TM7SF2 (Delta(14)-sterol reductase TM7SF2), Homo sapiens [O76062] (entries 1 to 166 of 332)

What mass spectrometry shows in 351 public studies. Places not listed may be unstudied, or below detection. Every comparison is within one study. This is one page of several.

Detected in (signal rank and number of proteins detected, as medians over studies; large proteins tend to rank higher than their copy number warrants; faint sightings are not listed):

- adrenal gland — no. 590 of 6300 (3 studies, 450 to 2900)
- thoracic aorta — no. 670 of 6800 (1 study)
- cultured adipocytes — no. 860 of 6000 (1 study)
- T47D cells — no. 980 of 5600 (5 studies, 840 to 3400)
- kidney organoids — no. 990 of 4200 (1 study)
- intestinal organoid monolayers (Homo sapiens with microbial community) — no. 1300 of 6300 (1 study)
- KURAMOCHI cells — no. 1200 of 5100 (1 study)
- brain organoids (Homo sapiens with Oropouche virus) — no. 1200 of 5200 (1 study)
- adipocytes — no. 1100 of 3700 (2 studies, 500 to 1600)
- LNCaP cells — no. 1400 of 6100 (6 studies, 1000 to 1700)
- VCaP cells — no. 1400 of 6300 (2 studies, 750 to 2000)
- jejunal enteroids — no. 1500 of 6700 (1 study)
- iPSC-derived midbrain dopaminergic neurons — no. 1500 of 6800 (2 studies, 1300 to 1700)
- granulosa cells — no. 1200 of 4000 (4 studies, 690 to 1500)
- NIH:OVCAR-3 cells — no. 1400 of 4900 (1 study)
- hepatocyte spheroids — no. 1200 of 3400 (2 studies, 950 to 1500)
- differentiated neurons — no. 1200 of 3200 (1 study)
- induced neurons — no. 1900 of 7600 (3 studies, 1200 to 3900)
- LGG275 astrocytoma cells — no. 1600 of 5300 (1 study)
- liver — no. 1500 of 4800 (16 studies, middle half 1200 to 2200)
- TT cells — no. 2000 of 8100 (1 study)
- temporal artery — no. 1500 of 4200 (1 study)
- anterior lens capsule — no. 1700 of 5500 (1 study)
- myocardium — no. 1800 of 6000 (1 study)
- epithelium overlying fibroblastic foci — no. 1200 of 2500 (1 study)
- HepaRG cells — no. 1100 of 2400 (1 study)
- skin organoid epidermis — no. 2000 of 7100 (1 study)
- H441 cells — no. 2000 of 7600 (3 studies, 530 to 3200)
- skin — no. 1600 of 4700 (5 studies, 530 to 3400)
- hepatocytes — no. 1400 of 3500 (7 studies, 1100 to 1900)
- heart — no. 1600 of 4200 (3 studies, 1300 to 1800)
- heart left ventricle — no. 1800 of 5500 (3 studies, 1500 to 3600)
- primary hepatocytes — no. 1800 of 5400 (2 studies, 1600 to 2000)
- dentate gyrus — no. 1700 of 4900 (1 study)
- iPSC-derived dopaminergic neurons — no. 2300 of 8800 (1 study)
- iPSC-derived neurons — no. 2100 of 6900 (5 studies, 1500 to 3400)
- CaOV3 cells — no. 1800 of 5000 (1 study)
- substantia nigra — no. 1800 of 5000 (2 studies, 1500 to 2000)
- brain — no. 1700 of 4700 (3 studies, 1700 to 2900)
- stratum corneum — no. 1500 of 3500 (1 study)
- organotypic epidermis — no. 2100 of 6700 (1 study)
- neural stem cells — no. 2400 of 8400 (2 studies, 1500 to 3300)
- exocrine pancreas — no. 2200 of 6700 (1 study)
- iPSC-derived cardioids — no. 1800 of 4600 (1 study)
- NCI-H660 cells — no. 2600 of 9500 (1 study)
- adrenal medulla — no. 1300 of 2400 (1 study)
- right atrial appendage — no. 1700 of 3900 (1 study)
- telencephalic organoids — no. 2100 of 5900 (1 study)
- synovial membrane — no. 2300 of 7000 (1 study)
- valve interstitial cells — no. 2500 of 7600 (1 study)
- prostate tumor orthograft (Homo sapiens with Mus musculus) — no. 1600 of 3000 (1 study)
- honeycomb cyst airway — no. 1700 of 3500 (1 study)
- small airway — no. 1500 of 2600 (1 study)
- SK-MEL-147 cells — no. 2600 of 8000 (1 study)
- iPSC-derived astrocytes — no. 2400 of 6800 (4 studies, 1500 to 3200)
- brainstem — no. 1900 of 4000 (1 study)
- HepG2 cells — no. 2600 of 7700 (11 studies, middle half 2300 to 4300)
- interventricular septum — no. 2200 of 5400 (1 study)
- iPSC-derived cortical neurons — no. 2200 of 5500 (2 studies, 1900 to 2600)
- OVSAHO cells — no. 2100 of 5000 (1 study)
- cardiac microtissue — no. 1700 of 3300 (1 study)
- MCF7 and T47D cells — no. 2600 of 7400 (1 study)
- temporal cortex — no. 2100 of 4800 (2 studies, 2100 to 2200)
- skin tumor — no. 2500 of 6500 (1 study)
- Merkel cell carcinoma xenograft tumor (Homo sapiens with Mus musculus) — no. 3200 of 11000 (1 study)
- left ventricle — no. 2300 of 5300 (4 studies, 2200 to 2500)
- liver metastasis — no. 2700 of 7000 (1 study)
- cerebral organoids — no. 2700 of 7200 (2 studies, 2600 to 2800)
- liver spheroids — no. 2500 of 5900 (1 study)
- 22Rv1 cells — no. 2600 of 6300 (4 studies, 1700 to 3300)
- perirhinal cortex — no. 2300 of 4900 (1 study)
- prefrontal cortex — no. 3000 of 8500 (1 study)
- neurons — no. 2500 of 5800 (1 study)
- AGS cells — no. 2700 of 6500 (2 studies, 2400 to 3000)
- femoral artery — no. 2000 of 3600 (1 study)
- left ventricle myocardium — no. 1700 of 2700 (2 studies, 1600 to 1900)
- entorhinal cortex — no. 2300 of 4800 (1 study)
- A431 cells — no. 3000 of 7900 (1 study)
- double-positive cells — no. 2600 of 5800 (1 study)
- CA1 region of hippocampus — no. 2500 of 5300 (1 study)
- pancreatic islets — no. 2800 of 6900 (1 study)
- Jurkat cells — no. 3000 of 7500 (5 studies, 1100 to 5600)
- subcutaneous adipose tissue — no. 2400 of 4800 (2 studies, 2200 to 2500)
- NCI-H838 cells — no. 1900 of 3100 (1 study)
- prostate cancer cells — no. 3400 of 9600 (1 study)
- prostate cancer organoids — no. 2900 of 7100 (1 study)
- cerebellum — no. 2100 of 3700 (1 study)
- PC-3 cells — no. 2900 of 7200 (4 studies, 1600 to 5200)
- differentiated neural progenitor cells — no. 2700 of 5900 (1 study)
- pancreatic duct-like organoids — no. 2300 of 4200 (1 study)
- NCI-H2030 cells — no. 2800 of 6200 (1 study)
- MCF-7 cells — no. 2800 of 6500 (18 studies, middle half 2000 to 3500)
- occipital artery — no. 2300 of 4200 (1 study)
- hippocampus — no. 2600 of 5300 (1 study)
- HepAD38 cells — no. 2400 of 4400 (1 study)
- craniopharyngioma — no. 2200 of 3600 (1 study)
- skeletal muscle — no. 2500 of 4700 (3 studies, 2200 to 3200)
- enteroids — no. 2900 of 6300 (1 study)
- cardiac organoids — no. 2700 of 5200 (2 studies, 850 to 4500)
- intestinal epithelial cell monolayers — no. 2800 of 5500 (1 study)
- iPSC-derived midbrain progenitor cells — no. 3000 of 6700 (1 study)
- induced hepatocytes — no. 2900 of 5900 (1 study)
- IGROV1 cells — no. 2700 of 5200 (1 study)
- LS174T cells — no. 3000 of 6000 (1 study)
- iPSC-derived cardiomyocytes — no. 3200 of 6500 (3 studies, 2000 to 4400)
- iPSC-derived neural cells — no. 3600 of 8300 (1 study)
- pancreas — no. 3100 of 6200 (3 studies, 2300 to 4200)
- Ishikawa cells — no. 2900 of 5400 (2 studies, 2500 to 3400)
- iPSC-derived neuronal cells — no. 3500 of 7600 (1 study)
- thyroid gland — no. 2600 of 4100 (2 studies, 2400 to 2800)
- HMy2.C1R cells — no. 3500 of 7700 (1 study)
- exocrine pancreas parenchyma — no. 3100 of 5900 (1 study)
- bile duct — no. 2800 of 4600 (1 study)
- colon organoids — no. 3600 of 7500 (1 study)
- white matter — no. 3400 of 6900 (1 study)
- Calu-3 cells (Homo sapiens with Severe acute respiratory syndrome coronavirus 2) — no. 3500 of 7400 (3 studies, 1400 to 4500)
- ovarian carcinoma — no. 2800 of 4400 (1 study)
- retinal pigment epithelium — no. 3500 of 7100 (1 study)
- HEK293 cells — no. 3600 of 7300 (5 studies, 2700 to 4600)
- glioma stem cells — no. 3600 of 7000 (3 studies, 1400 to 4300)
- CD4+ T cells — no. 3800 of 7700 (1 study)
- breast tumor — no. 3300 of 5700 (2 studies, 2600 to 3900)
- sperm — no. 3600 of 6800 (2 studies, 3100 to 4000)
- iPSC-derived cardiac cells — no. 3600 of 6800 (1 study)
- pancreatic tumor — no. 3800 of 7600 (1 study)
- Calu-3 cells — no. 3800 of 7400 (2 studies, 3600 to 4100)
- BE(2)-C cells — no. 3800 of 7400 (1 study)
- Huh7 cells — no. 3800 of 7300 (4 studies, 2300 to 6300)
- ovarian tumor — no. 3800 of 7300 (3 studies, 3700 to 4400)
- Caco-2 cells — no. 3600 of 6300 (2 studies, 2100 to 5000)
- cerebral cortex — no. 3500 of 6100 (2 studies, 2600 to 4400)
- melanoma — no. 3500 of 6100 (2 studies, 2100 to 5000)
- stem cell-derived islets — no. 3100 of 4700 (1 study)
- neural progenitor cells — no. 3900 of 7300 (3 studies, 2800 to 4800)
- lung tumor — no. 3800 of 6800 (2 studies, 3700 to 3900)
- HT-29 cells — no. 4500 of 9400 (2 studies, 4300 to 4700)
- hESC-derived organoids — no. 3900 of 7200 (1 study)
- DU145 cells — no. 3700 of 6200 (2 studies, 3300 to 4000)
- colon goblet cells — no. 3900 of 6800 (1 study)
- cortical organoids — no. 3300 of 4900 (4 studies, 1500 to 3800)
- HAP1 cells — no. 4000 of 7100 (6 studies, 3200 to 5500)
- iPSC-derived astrocytes (Homo sapiens with JC polyomavirus) — no. 4200 of 7600 (1 study)
- iPSC-derived retinal pigment epithelium — no. 4200 of 7600 (1 study)
- IMR-90 cells — no. 4200 of 7500 (1 study)
- breast — no. 4200 of 7300 (1 study)
- kidney tubulointerstitium — no. 4000 of 6800 (1 study)
- articular chondrocytes — no. 4200 of 7200 (1 study)
- testis — no. 3700 of 5700 (1 study)
- BT-474 cells — no. 3800 of 6100 (3 studies, 840 to 4000)
- A673 cells — no. 4000 of 6300 (1 study)
- patient-derived tumoroids — no. 4100 of 6600 (1 study)
- kidney endothelial cells — no. 4600 of 8500 (1 study)
- DKFZ-BT66 cells — no. 3800 of 5700 (1 study)
- MDA-MB-468 cells — no. 5200 of 11000 (1 study)
- proximal tubular epithelial cells — no. 4000 of 6400 (1 study)
- MDA-MB-231 cells — no. 4900 of 9300 (2 studies, 4700 to 5100)
- induced pluripotent stem cells — no. 4500 of 7800 (9 studies, middle half 3400 to 4700)
- gastric cancer cell lines — no. 4500 of 7500 (1 study)
- hippocampal graft (Homo sapiens with Mus musculus) — no. 4500 of 7600 (1 study)
- metastatic pancreatic ductal adenocarcinoma tumor — no. 4300 of 7000 (1 study)
- embryonic stem cells — no. 4700 of 8300 (2 studies, 3200 to 6300)
- cardiac endothelial cells — no. 4800 of 8400 (1 study)
- SW480 cells — no. 4700 of 7900 (5 studies, 2900 to 5400)
- BT-20 cells — no. 4800 of 8100 (1 study)
- HEK293T cells — no. 4900 of 8600 (3 studies, 3500 to 6300)
- A549 cells — no. 4800 of 8300 (4 studies, 3500 to 6400)